**Mt-atp8 (ATP synthase F(0) complex subunit 8), Rattus norvegicus [P11608]**

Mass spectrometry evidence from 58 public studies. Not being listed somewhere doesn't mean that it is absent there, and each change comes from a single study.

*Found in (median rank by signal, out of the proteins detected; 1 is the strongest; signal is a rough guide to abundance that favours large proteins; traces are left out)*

cerebral cortex | rank 48 of 3900 (1 study)
atrial cardiomyocytes | rank 320 of 4400 (1 study)
heart ventricle | rank 240 of 2100 (1 study)
muscle | rank 200 of 1400 (1 study)
kidney | rank 440 of 2900 (5 studies, 330 to 1200)
submandibular gland | rank 690 of 4700 (1 study)
heart left ventricle | rank 570 of 3100 (2 studies, 140 to 1000)
left ventricle | rank 810 of 5400 (1 study)
brain | rank 690 of 2800 (6 studies, 290 to 2400)
heart | rank 640 of 2100 (11 studies, middle half 400 to 1300)
INS-1E cells | rank 1500 of 10000 (1 study)
spinal cord | rank 1100 of 4900 (3 studies, 200 to 3300)
bone marrow mesenchymal stromal cells | rank 1300 of 7300 (1 study)
liver | rank 790 of 2500 (8 studies, middle half 620 to 1300)
plantaris muscle | rank 530 of 1100 (1 study)
trigeminal ganglion | rank 1100 of 4800 (1 study)
right ventricle | rank 910 of 3200 (2 studies, 470 to 1400)
left atrium | rank 1200 of 5600 (1 study)
right atrium | rank 1300 of 5700 (1 study)
hippocampus | rank 1400 of 5200 (6 studies, 180 to 2000)
INS-1 832/13 cells | rank 1100 of 3200 (1 study)
testis | rank 1100 of 3000 (4 studies, 770 to 3600)
ependymal cells | rank 680 of 1100 (1 study)
spleen | rank 1000 of 2600 (1 study)
spinal dorsal horn | rank 880 of 1700 (1 study)
NR8383 cells | rank 1800 of 6000 (1 study)
skeletal muscle | rank 1300 of 2600 (2 studies, 280 to 2200)
frontal cortex | rank 2000 of 5800 (2 studies, 1400 to 2600)
INS-1 cells | rank 2000 of 4600 (1 study)
cortical neurons | rank 1800 of 3300 (2 studies, 960 to 2700)
medial amygdala | rank 2200 of 4500 (1 study)
lateral septum | rank 2600 of 3800 (1 study)
neurointermediate lobe of pituitary | rank 3700 of 6800 (1 study)
cardiomyocytes | rank 3400 of 5500 (1 study)
lung | rank 3500 of 5100 (3 studies, 1400 to 5000)

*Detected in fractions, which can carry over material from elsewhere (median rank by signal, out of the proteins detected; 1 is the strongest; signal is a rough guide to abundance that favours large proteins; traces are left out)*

INS-1E cells, membranes | rank 630 of 9300 (1 study)
kidney, mitochondria | rank 210 of 810 (1 study)
right ventricle, mitochondria | rank 580 of 2500 (1 study)
L6 myoblasts, membranes | rank 1200 of 6200 (1 study)

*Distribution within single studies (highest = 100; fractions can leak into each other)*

heart 100, brain 29, skeletal muscle 28, kidney 26, down to lung 2
kidney 100, skeletal muscle 75, testis 18, lung 17
fractions of INS-1E cells: membranes 100, whole 36, nucleus 4

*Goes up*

frontal cortex of 40-week-old rats; spontaneously hypertensive vs Wistar Kyoto rats, both 40 weeks old: 1.8-fold (n=4)

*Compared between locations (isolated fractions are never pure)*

Rattus norvegicus INS-1E cells; membrane fraction vs total lysate: 2.2-fold higher (n=3)
Rattus norvegicus INS-1E cells; nucleus vs total lysate: 8.9-fold lower (n=3)
Rattus norvegicus; kidney vs lung: 12-fold higher (n=8, technical repeats)
heart tissue of rats; left atrium vs left ventricle: 2.2-fold lower (n=3)
Rattus norvegicus; lung vs kidney: 5.9-fold lower (n=4)
Rattus norvegicus; skeletal muscle vs liver, both fresh frozen: 2.9-fold higher (n=4)
Rattus norvegicus; skeletal muscle vs heart: 3-fold lower (n=8, technical repeats)
Rattus norvegicus; testis vs liver, both fresh frozen: 2.9-fold lower (n=4)
Rattus norvegicus; testis vs kidney: 5.2-fold lower (n=4)